== FA 33:0 ==

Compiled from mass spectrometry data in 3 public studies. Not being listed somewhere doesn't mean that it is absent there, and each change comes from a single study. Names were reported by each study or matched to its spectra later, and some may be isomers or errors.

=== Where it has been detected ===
• whole body (Haemonchus contortus) [1 study]
• feces (Mus musculus) [1 study]
• lung (Mus musculus) [1 study]
• lung (Mus musculus with Mycobacterium tuberculosis) [1 study]